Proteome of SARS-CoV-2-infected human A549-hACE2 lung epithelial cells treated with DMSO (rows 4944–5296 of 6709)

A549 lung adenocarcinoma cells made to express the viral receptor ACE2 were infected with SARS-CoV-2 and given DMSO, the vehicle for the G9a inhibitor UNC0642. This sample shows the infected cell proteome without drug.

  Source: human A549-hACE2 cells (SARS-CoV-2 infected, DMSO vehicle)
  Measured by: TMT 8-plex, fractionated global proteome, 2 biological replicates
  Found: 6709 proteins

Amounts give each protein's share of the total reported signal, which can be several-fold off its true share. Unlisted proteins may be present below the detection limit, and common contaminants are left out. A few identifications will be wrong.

  ARNT – Aryl hydrocarbon receptor nuclear translocator: 26 ppm
  NAPRT – Nicotinate phosphoribosyltransferase: 25 ppm
  ADD3 – Gamma-adducin: 25 ppm
  CDKN2C – Cyclin-dependent kinase 4 inhibitor C: 25 ppm
  LIG4 – DNA ligase 4: 25 ppm
  FSAF1 – 40S small subunit processome assembly factor 1: 25 ppm
  MTMR2 – Phosphatidylinositol-3,5-bisphosphate 3-phosphatase MTMR2: 25 ppm
  RELL1 – RELT-like protein 1: 25 ppm
  INTS8 – Integrator complex subunit 8: 25 ppm
  FUNDC2 – FUN14 domain-containing protein 2: 25 ppm
  ANKIB1 – Ankyrin repeat and IBR domain-containing protein 1: 25 ppm
  RRAS2 – Ras-related protein R-Ras2: 25 ppm
  TMEM87B – Transmembrane protein 87B: 25 ppm
  ERCC5 – DNA excision repair protein ERCC-5: 25 ppm
  PTTG1IP – Pituitary tumor-transforming gene 1 protein-interacting protein: 25 ppm
  TTI2 – TELO2-interacting protein 2: 25 ppm
  CCDC50 – Coiled-coil domain-containing protein 50: 25 ppm
  MED27 – Mediator of RNA polymerase II transcription subunit 27: 25 ppm
  ZNF579 – Zinc finger protein 579: 25 ppm
  MYD88 – Myeloid differentiation primary response protein MyD88: 25 ppm
  SHPK – Sedoheptulokinase: 25 ppm
  TRMT1 – tRNA (guanine(26)-N(2))-dimethyltransferase: 25 ppm
  SLC39A7 – Zinc transporter SLC39A7: 25 ppm
  ITGA5 – Integrin alpha-5: 25 ppm
  EDIL3 – EGF-like repeat and discoidin I-like domain-containing protein 3: 25 ppm
  POLR1H – DNA-directed RNA polymerase I subunit RPA12: 25 ppm
  RLIG1 – RNA ligase 1: 25 ppm
  BET1L – BET1-like protein: 25 ppm
  TRIP6 – Thyroid receptor-interacting protein 6: 25 ppm
  RPA2 – Replication protein A 32 kDa subunit: 25 ppm
  BOD1 – Biorientation of chromosomes in cell division protein 1: 25 ppm
  P2RX4 – P2X purinoceptor 4: 25 ppm
  ISG20 – Interferon-stimulated gene 20 kDa protein: 25 ppm
  DAD1 – Dolichyl-diphosphooligosaccharide--protein glycosyltransferase subunit DAD1: 25 ppm
  PHF2 – Lysine-specific demethylase PHF2: 25 ppm
  AKT3 – RAC-gamma serine/threonine-protein kinase: 25 ppm
  CACTIN – Splicing factor Cactin: 25 ppm
  NECAP1 – Adaptin ear-binding coat-associated protein 1: 25 ppm
  GPS2 – G protein pathway suppressor 2: 25 ppm
  TDRD3 – Tudor domain-containing protein 3: 25 ppm
  RMND5A – E3 ubiquitin-protein transferase RMND5A: 25 ppm
  COL18A1 – Collagen alpha-1(XVIII) chain: 25 ppm
  MMGT1 – ER membrane protein complex subunit 5: 25 ppm
  MEAF6 – Chromatin modification-related protein MEAF6: 25 ppm
  CBR4 – 3-oxoacyl-[acyl-carrier-protein] reductase: 25 ppm
  PRKCE – Protein kinase C epsilon type: 25 ppm
  NDRG2 – Protein NDRG2: 25 ppm
  BNIP2 – BCL2/adenovirus E1B 19 kDa protein-interacting protein 2: 25 ppm
  NARF – Nuclear prelamin A recognition factor: 25 ppm
  FTSJ1 – tRNA (cytidine(32)/guanosine(34)-2'-O)-methyltransferase: 25 ppm
  POLR2M – DNA-directed RNA polymerase II subunit GRINL1A: 24 ppm
  CCDC7/ENOX1 – Coiled-coil domain-containing protein 7: 24 ppm
  GTF2H2C/GTF2H2 – General transcription factor IIH subunit 2-like protein: 24 ppm
  TMEM115 – Transmembrane protein 115: 24 ppm
  TBP/TBPL2 – TATA-box-binding protein: 24 ppm
  STEAP3 – Metalloreductase STEAP3: 24 ppm
  YBEY – Endoribonuclease YbeY: 24 ppm
  GNG11 – Guanine nucleotide-binding protein G(I)/G(S)/G(O) subunit gamma-11: 24 ppm
  CHKA – Choline kinase alpha: 24 ppm
  CLN5 – Bis(monoacylglycero)phosphate synthase CLN5: 24 ppm
  PATJ – InaD-like protein: 24 ppm
  CENPX – Centromere protein X: 24 ppm
  COMTD1 – Catechol O-methyltransferase domain-containing protein 1: 24 ppm
  MPC2 – Mitochondrial pyruvate carrier 2: 24 ppm
  DNAH5 – Dynein axonemal heavy chain 5: 24 ppm
  TMEM179B – Transmembrane protein 179B: 24 ppm
  SNAPIN – SNARE-associated protein Snapin: 24 ppm
  COX11 – Cytochrome c oxidase assembly protein COX11, mitochondrial: 24 ppm
  C3orf38 – Uncharacterized protein C3orf38: 24 ppm
  CHCHD5 – Coiled-coil-helix-coiled-coil-helix domain-containing protein 5: 24 ppm
  FASTKD1 – FAST kinase domain-containing protein 1, mitochondrial: 24 ppm
  RBM15B – Putative RNA-binding protein 15B: 24 ppm
  BCKDK – Branched-chain alpha-ketoacid dehydrogenase kinase: 24 ppm
  OSBPL2 – Oxysterol-binding protein-related protein 2: 24 ppm
  SCO2 – Protein SCO2 homolog, mitochondrial: 24 ppm
  SETD1A – Histone-lysine N-methyltransferase SETD1A: 24 ppm
  MRPS33 – Small ribosomal subunit protein mS33: 24 ppm
  RAP2B – Ras-related protein Rap-2b: 24 ppm
  PTDSS1 – Phosphatidylserine synthase 1: 24 ppm
  FOSL2 – Fos-related antigen 2: 24 ppm
  TSPAN13/TSPAN31 – Tetraspanin-13: 24 ppm
  TTYH3 – Protein tweety homolog 3: 24 ppm
  PTGR3 – Prostaglandin reductase 3: 24 ppm
  HABP4 – Intracellular hyaluronan-binding protein 4: 24 ppm
  CEP85 – Centrosomal protein of 85 kDa: 24 ppm
  TBC1D24 – TBC1 domain family member 24: 24 ppm
  TSPAN6 – Tetraspanin-6: 24 ppm
  TSPAN14 – Tetraspanin-14: 24 ppm
  PTDSS2 – Phosphatidylserine synthase 2: 24 ppm
  PINX1 – PIN2/TERF1-interacting telomerase inhibitor 1: 24 ppm
  XXYLT1 – Xyloside xylosyltransferase 1: 24 ppm
  ZFAND5 – AN1-type zinc finger protein 5: 24 ppm
  IFT25 – Intraflagellar transport protein 25 homolog: 24 ppm
  CDK5RAP1 – Mitochondrial tRNA methylthiotransferase CDK5RAP1: 24 ppm
  RSPRY1 – RING finger and SPRY domain-containing protein 1: 24 ppm
  EHMT1 – Histone-lysine N-methyltransferase EHMT1: 24 ppm
  FRA10AC1 – Protein FRA10AC1: 24 ppm
  NEURL4 – Neuralized-like protein 4: 24 ppm
  IRAK1 – Interleukin-1 receptor-associated kinase 1: 24 ppm
  SLC39A11 – Zinc transporter ZIP11: 24 ppm
  NFRKB – Nuclear factor related to kappa-B-binding protein: 24 ppm
  MGA – MAX gene-associated protein: 24 ppm
  INPP4B – Inositol polyphosphate 4-phosphatase type II: 24 ppm
  SSR3 – Translocon-associated protein subunit gamma: 24 ppm
  GDE1 – Glycerophosphodiester phosphodiesterase 1: 24 ppm
  ROBO1 – Roundabout homolog 1: 24 ppm
  NR2C2 – Nuclear receptor subfamily 2 group C member 2: 24 ppm
  C18orf32 – UPF0729 protein C18orf32: 24 ppm
  C5orf24 – UPF0461 protein C5orf24: 23 ppm
  TOMM20 – Mitochondrial import receptor subunit TOM20 homolog: 23 ppm
  FITM2 – Acyl-coenzyme A diphosphatase FITM2: 23 ppm
  MRPL52 – Large ribosomal subunit protein mL52: 23 ppm
  TPP1 – Tripeptidyl-peptidase 1: 23 ppm
  ATP6AP2 – Renin receptor: 23 ppm
  SAMD11 – Sterile alpha motif domain-containing protein 11: 23 ppm
  DNAJC17 – DnaJ homolog subfamily C member 17: 23 ppm
  CHEK2 – Serine/threonine-protein kinase Chk2: 23 ppm
  JADE1 – Protein Jade-1: 23 ppm
  GATM – Glycine amidinotransferase, mitochondrial: 23 ppm
  TSPYL5 – Testis-specific Y-encoded-like protein 5: 23 ppm
  ABHD16A – Phosphatidylserine lipase ABHD16A: 23 ppm
  BLOC1S2 – Biogenesis of lysosome-related organelles complex 1 subunit 2: 23 ppm
  NDUFAF1 – Complex I intermediate-associated protein 30, mitochondrial: 23 ppm
  BLM – RecQ-like DNA helicase BLM: 23 ppm
  KCTD18 – BTB/POZ domain-containing protein KCTD18: 23 ppm
  UPRT – Uracil phosphoribosyltransferase homolog: 23 ppm
  SHKBP1 – SH3KBP1-binding protein 1: 23 ppm
  SYT1/SYT2 – Synaptotagmin-1: 23 ppm
  UBL7 – Ubiquitin-like protein 7: 23 ppm
  ALG8 – Dolichyl pyrophosphate Glc1Man9GlcNAc2 alpha-1,3-glucosyltransferase: 23 ppm
  NAGLU – Alpha-N-acetylglucosaminidase: 23 ppm
  ZNF346 – Zinc finger protein 346: 23 ppm
  TSR3 – 18S rRNA aminocarboxypropyltransferase: 23 ppm
  NSMAF – Protein FAN: 23 ppm
  TJAP1 – Tight junction-associated protein 1: 23 ppm
  POGLUT3 – Protein O-glucosyltransferase 3: 23 ppm
  GLOD4 – Glyoxalase domain containing 4: 23 ppm
  ABT1 – Activator of basal transcription 1: 23 ppm
  SLC9A8 – Sodium/hydrogen exchanger 8: 23 ppm
  ANKRD16 – Ankyrin repeat domain-containing protein 16: 23 ppm
  HELZ – Probable helicase with zinc finger domain: 23 ppm
  CNOT11 – CCR4-NOT transcription complex subunit 11: 23 ppm
  COMMD1 – COMM domain-containing protein 1: 23 ppm
  TRAFD1 – TRAF-type zinc finger domain-containing protein 1: 23 ppm
  RPF1 – Ribosome production factor 1: 23 ppm
  BRD7 – Bromodomain-containing protein 7: 23 ppm
  ZDHHC3 – Palmitoyltransferase ZDHHC3: 23 ppm
  AP4M1 – AP-4 complex subunit mu-1: 23 ppm
  PHACTR4 – Phosphatase and actin regulator 4: 23 ppm
  MAP4K3 – Mitogen-activated protein kinase kinase kinase kinase 3: 23 ppm
  MICALL2 – MICAL-like protein 2: 23 ppm
  HMGN5 – High mobility group nucleosome-binding domain-containing protein 5: 23 ppm
  B4GALT5 – Beta-1,4-galactosyltransferase 5: 23 ppm
  TSSC4 – U5 small nuclear ribonucleoprotein TSSC4: 23 ppm
  MNAT1 – CDK-activating kinase assembly factor MAT1: 23 ppm
  ARFRP1 – ADP-ribosylation factor-related protein 1: 23 ppm
  AMDHD2 – N-acetylglucosamine-6-phosphate deacetylase: 23 ppm
  MTERF4 – Transcription termination factor 4, mitochondrial: 23 ppm
  RPUSD3 – Mitochondrial mRNA pseudouridine synthase RPUSD3: 23 ppm
  TLE1/TLE4 – Transducin-like enhancer protein 1: 23 ppm
  OVCA2 – Esterase OVCA2: 23 ppm
  ZFAND1 – AN1-type zinc finger protein 1: 23 ppm
  ERF – ETS domain-containing transcription factor ERF: 23 ppm
  C7orf25 – UPF0415 protein C7orf25: 23 ppm
  PLEKHA7 – Pleckstrin homology domain-containing family A member 7: 23 ppm
  CAMLG – Guided entry of tail-anchored proteins factor CAMLG: 23 ppm
  CISD3 – CDGSH iron-sulfur domain-containing protein 3, mitochondrial: 23 ppm
  ATP11C – Phospholipid-transporting ATPase IG: 23 ppm
  TMEM14C – Transmembrane protein 14C: 22 ppm
  SNX33 – Sorting nexin-33: 22 ppm
  MAN1B1 – Endoplasmic reticulum mannosyl-oligosaccharide 1,2-alpha-mannosidase: 22 ppm
  GCA – Grancalcin: 22 ppm
  SHARPIN – Sharpin: 22 ppm
  INO80 – Chromatin-remodeling ATPase INO80: 22 ppm
  EHD3 – EH domain-containing protein 3: 22 ppm
  WRN – Bifunctional 3'-5' exonuclease/ATP-dependent helicase WRN: 22 ppm
  SLC22A5 – Organic cation/carnitine transporter 2: 22 ppm
  FMNL2 – Formin-like protein 2: 22 ppm
  XYLB – Xylulose kinase: 22 ppm
  TM7SF3 – Transmembrane 7 superfamily member 3: 22 ppm
  CHRAC1 – Chromatin accessibility complex protein 1: 22 ppm
  CRYM – Ketimine reductase mu-crystallin: 22 ppm
  NXT1 – NTF2-related export protein 1: 22 ppm
  NUDT4/NUDT4B/NUDT10 – Diphosphoinositol polyphosphate phosphohydrolase 2: 22 ppm
  BRAP – BRCA1-associated protein: 22 ppm
  RYBP – RING1 and YY1-binding protein: 22 ppm
  STK25 – Serine/threonine-protein kinase 25: 22 ppm
  N4BP1 – NEDD4-binding protein 1: 22 ppm
  YIPF6 – Protein YIPF6: 22 ppm
  TAF6 – Transcription initiation factor TFIID subunit 6: 22 ppm
  BAK1 – Bcl-2 homologous antagonist/killer: 22 ppm
  ARHGEF11 – Rho guanine nucleotide exchange factor 11: 22 ppm
  EFNA1 – Ephrin-A1: 22 ppm
  ANKRD27 – Ankyrin repeat domain-containing protein 27: 22 ppm
  RAB27A – Ras-related protein Rab-27A: 22 ppm
  GNB4 – Guanine nucleotide-binding protein subunit beta-4: 22 ppm
  RINT1 – RAD50-interacting protein 1: 22 ppm
  YIPF5 – Protein YIPF5: 22 ppm
  DMTN – Dematin: 22 ppm
  PIGH – Phosphatidylinositol N-acetylglucosaminyltransferase subunit H: 22 ppm
  AHR – Aryl hydrocarbon receptor: 22 ppm
  TOMM6 – Mitochondrial import receptor subunit TOM6 homolog: 22 ppm
  GON7 – EKC/KEOPS complex subunit GON7: 22 ppm
  ECE1 – Endothelin-converting enzyme 1: 22 ppm
  TMEM41B – Transmembrane protein 41B: 22 ppm
  TYSND1 – Peroxisomal leader peptide-processing protease: 22 ppm
  DPP7 – Dipeptidyl peptidase 2: 22 ppm
  HSCB – Iron-sulfur cluster co-chaperone protein HscB: 22 ppm
  RBPJ – Recombining binding protein suppressor of hairless: 22 ppm
  GPAT3 – Glycerol-3-phosphate acyltransferase 3: 22 ppm
  SLC17A5 – Sialin: 22 ppm
  PIK3R2 – Phosphatidylinositol 3-kinase regulatory subunit beta: 22 ppm
  C2orf49 – Ashwin: 22 ppm
  THAP11 – THAP domain-containing protein 11: 22 ppm
  AK6 – Adenylate kinase isoenzyme 6: 22 ppm
  SENP8 – Sentrin-specific protease 8: 22 ppm
  F8A1 – 40-kDa huntingtin-associated protein: 22 ppm
  SPRYD7 – SPRY domain-containing protein 7: 22 ppm
  MT-ND1 – NADH-ubiquinone oxidoreductase chain 1: 22 ppm
  CYTH2 – Cytohesin-2: 22 ppm
  GABRB3 – Gamma-aminobutyric acid receptor subunit beta-3: 22 ppm
  CPM – Carboxypeptidase M: 22 ppm
  SH3D19 – SH3 domain-containing protein 19: 22 ppm
  DESI1 – Desumoylating isopeptidase 1: 22 ppm
  CROT – Peroxisomal carnitine O-octanoyltransferase: 22 ppm
  ELOVL1 – Very long chain fatty acid elongase 1: 22 ppm
  WDR81 – WD repeat-containing protein 81: 22 ppm
  SIAE – Sialate O-acetylesterase: 22 ppm
  PSEN1 – Presenilin-1: 22 ppm
  BBX – HMG box transcription factor BBX: 22 ppm
  ALG3 – Dol-P-Man:Man(5)GlcNAc(2)-PP-Dol alpha-1,3-mannosyltransferase: 22 ppm
  TTC39C – Tetratricopeptide repeat protein 39C: 22 ppm
  SEMA3B – Semaphorin-3B: 22 ppm
  RAD51C – DNA repair protein RAD51 homolog 3: 21 ppm
  B2M – Beta-2-microglobulin: 21 ppm
  CD58 – Lymphocyte function-associated antigen 3: 21 ppm
  CBX4 – E3 SUMO-protein ligase CBX4: 21 ppm
  NSD1 – Histone-lysine N-methyltransferase, H3 lysine-36 specific: 21 ppm
  KSR1 – Kinase suppressor of Ras 1: 21 ppm
  ARSB – Arylsulfatase B: 21 ppm
  NDUFA3 – NADH dehydrogenase [ubiquinone] 1 alpha subcomplex subunit 3: 21 ppm
  MRPL27 – Large ribosomal subunit protein bL27m: 21 ppm
  EDEM2 – ER degradation-enhancing alpha-mannosidase-like protein 2: 21 ppm
  CCDC134 – Coiled-coil domain-containing protein 134: 21 ppm
  GUF1 – Translation factor GUF1, mitochondrial: 21 ppm
  GATD1 – Glutamine amidotransferase-like class 1 domain-containing protein 1: 21 ppm
  PMS2 – Mismatch repair endonuclease PMS2: 21 ppm
  PDXP – Chronophin: 21 ppm
  MAGI3 – Membrane-associated guanylate kinase, WW and PDZ domain-containing protein 3: 21 ppm
  ASB9 – Ankyrin repeat and SOCS box protein 9: 21 ppm
  SLC45A4 – Solute carrier family 45 member 4: 21 ppm
  ITPK1 – Inositol-tetrakisphosphate 1-kinase: 21 ppm
  BMP2K – BMP-2-inducible protein kinase: 21 ppm
  PRR12 – Proline-rich protein 12: 21 ppm
  ZNF143 – Zinc finger protein 143: 21 ppm
  CRYBG3 – Very large A-kinase anchor protein: 21 ppm
  SLC49A4 – Solute carrier family 49 member 4: 21 ppm
  KIFC1 – Kinesin-like protein KIFC1: 21 ppm
  H2AC21 – Histone H2A type 2-B: 21 ppm
  USP36 – Ubiquitin carboxyl-terminal hydrolase 36: 21 ppm
  AMDHD1 – Probable imidazolonepropionase: 21 ppm
  EML3 – Echinoderm microtubule-associated protein-like 3: 21 ppm
  PPCDC – Phosphopantothenoylcysteine decarboxylase: 21 ppm
  DPM3 – Dolichol-phosphate mannosyltransferase subunit 3: 21 ppm
  LSM3 – U6 snRNA-associated Sm-like protein LSm3: 21 ppm
  ATR – Serine/threonine-protein kinase ATR: 21 ppm
  NGRN – Neugrin: 21 ppm
  ADAM15 – Disintegrin and metalloproteinase domain-containing protein 15: 21 ppm
  TRUB2 – Pseudouridylate synthase TRUB2, mitochondrial: 21 ppm
  RTN3 – Reticulon-3: 21 ppm
  UGGT2 – UDP-glucose:glycoprotein glucosyltransferase 2: 21 ppm
  STARD3NL – STARD3 N-terminal-like protein: 21 ppm
  SMG5 – Nonsense-mediated mRNA decay factor SMG5: 21 ppm
  COA4 – Cytochrome c oxidase assembly factor 4 homolog, mitochondrial: 21 ppm
  DYNLT3 – Dynein light chain Tctex-type 3: 21 ppm
  RAPGEF2 – Rap guanine nucleotide exchange factor 2: 21 ppm
  PALMD – Palmdelphin: 21 ppm
  KIAA1217 – Sickle tail protein homolog: 21 ppm
  TRIM11 – E3 ubiquitin-protein ligase TRIM11: 21 ppm
  PIGU – GPI-anchor transamidase component PIGU: 21 ppm
  FADD – FAS-associated death domain protein: 21 ppm
  FYTTD1 – UAP56-interacting factor: 21 ppm
  MYORG – Myogenesis-regulating glycosidase: 21 ppm
  ASAP1 – Arf-GAP with SH3 domain, ANK repeat and PH domain-containing protein 1: 21 ppm
  MRPL42 – Large ribosomal subunit protein mL42: 21 ppm
  CD320 – CD320 antigen: 21 ppm
  TAF4 – Transcription initiation factor TFIID subunit 4: 21 ppm
  PIBF1 – Progesterone-induced-blocking factor 1: 21 ppm
  VPS26C – Vacuolar protein sorting-associated protein 26C: 21 ppm
  CDC26 – Anaphase-promoting complex subunit CDC26: 21 ppm
  TTK – Dual specificity protein kinase TTK: 21 ppm
  GORASP1 – Golgi reassembly-stacking protein 1: 21 ppm
  ZCRB1 – Zinc finger CCHC-type and RNA-binding motif-containing protein 1: 21 ppm
  SULT1A4/SULT1A3 – Sulfotransferase 1A4: 20 ppm
  TUBGCP5 – Gamma-tubulin complex component 5: 20 ppm
  AGTPBP1 – Cytosolic carboxypeptidase 1: 20 ppm
  SORT1 – Sortilin: 20 ppm
  SETX – Probable helicase senataxin: 20 ppm
  CCDC59 – Thyroid transcription factor 1-associated protein 26: 20 ppm
  PCDH9 – Protocadherin-9: 20 ppm
  TRIM41 – E3 ubiquitin-protein ligase TRIM41: 20 ppm
  RETREG3 – Reticulophagy regulator 3: 20 ppm
  TSEN15 – tRNA-splicing endonuclease subunit Sen15: 20 ppm
  ANKRD52 – Serine/threonine-protein phosphatase 6 regulatory ankyrin repeat subunit C: 20 ppm
  SFRP1 – Secreted frizzled-related protein 1: 20 ppm
  MRPS24 – Small ribosomal subunit protein uS3m: 20 ppm
  ZNF280D – Zinc finger protein 280D: 20 ppm
  BSCL2 – Seipin: 20 ppm
  STK32C – Serine/threonine-protein kinase 32C: 20 ppm
  ANAPC10 – Anaphase-promoting complex subunit 10: 20 ppm
  POLR1D – DNA-directed RNA polymerases I and III subunit RPAC2: 20 ppm
  SDHAF2 – Succinate dehydrogenase assembly factor 2, mitochondrial: 20 ppm
  ZNF330 – Zinc finger protein 330: 20 ppm
  IFNGR1 – Interferon gamma receptor 1: 20 ppm
  RWDD4 – RWD domain-containing protein 4: 20 ppm
  ZNF592 – Zinc finger protein 592: 20 ppm
  NUDT18 – 8-oxo-dGDP phosphatase NUDT18: 20 ppm
  NRAS – GTPase NRas: 20 ppm
  AGPAT2 – 1-acyl-sn-glycerol-3-phosphate acyltransferase beta: 20 ppm
  CARS: 20 ppm
  GPR107 – Protein GPR107: 20 ppm
  VAV2 – Guanine nucleotide exchange factor VAV2: 20 ppm
  METTL18 – Histidine protein methyltransferase 1 homolog: 20 ppm
  TAGLN – Transgelin: 20 ppm
  FAM118B – Protein FAM118B: 20 ppm
  BUD23 – 18S rRNA (guanine-N(7))-methyltransferase: 20 ppm
  ENTPD6 – Ectonucleoside triphosphate diphosphohydrolase 6: 20 ppm
  CEBPZOS – Protein CEBPZOS: 20 ppm
  STARD9 – StAR-related lipid transfer protein 9: 20 ppm
  OTUD7B – OTU domain-containing protein 7B: 20 ppm
  RAB11FIP5 – Rab11 family-interacting protein 5: 20 ppm
  VSIR – V-type immunoglobulin domain-containing suppressor of T-cell activation: 20 ppm
  ANKS3 – Ankyrin repeat and SAM domain-containing protein 3: 20 ppm
  NUDT15 – Nucleotide triphosphate diphosphatase NUDT15: 20 ppm
  CRYL1 – Lambda-crystallin homolog: 20 ppm
  KLHL11 – Kelch-like protein 11: 20 ppm
  RPP25 – Ribonuclease P protein subunit p25: 20 ppm
  C2orf76 – UPF0538 protein C2orf76: 20 ppm
  TEFM – Transcription elongation factor, mitochondrial: 20 ppm
  CDR2L – Cerebellar degeneration-related protein 2-like: 20 ppm
  DHX40 – Probable ATP-dependent RNA helicase DHX40: 20 ppm
  RIPOR1 – Rho family-interacting cell polarization regulator 1: 20 ppm
  ACSS1 – Acetyl-coenzyme A synthetase 2-like, mitochondrial: 20 ppm
  LIN37 – Protein lin-37 homolog: 20 ppm
  RTN4RL2 – Reticulon-4 receptor-like 2: 20 ppm
  TAF10 – Transcription initiation factor TFIID subunit 10: 20 ppm
  PARP2 – Poly [ADP-ribose] polymerase 2: 19 ppm
  ICE2 – Little elongation complex subunit 2: 19 ppm
  SENP1 – Sentrin-specific protease 1: 19 ppm
  MIB1 – E3 ubiquitin-protein ligase MIB1: 19 ppm
  UNG – Uracil-DNA glycosylase: 19 ppm
  CD99 – CD99 antigen: 19 ppm
  COMMD5 – COMM domain-containing protein 5: 19 ppm